# cysN Sulfate adenylyltransferase subunit 1, Rhizobium favelukesii [W6R656]

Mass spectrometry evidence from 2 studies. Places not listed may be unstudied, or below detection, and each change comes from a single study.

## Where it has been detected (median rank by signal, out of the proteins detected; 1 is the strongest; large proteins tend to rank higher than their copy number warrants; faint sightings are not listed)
  cultured cells: no. 2200 of 3300 (1 study)

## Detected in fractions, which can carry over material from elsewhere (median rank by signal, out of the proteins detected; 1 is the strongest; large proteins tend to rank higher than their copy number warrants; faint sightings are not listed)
  cultured cells, membranes: no. 230 of 2800 (1 study)
  cultured cells, cytosol: no. 340 of 1800 (1 study)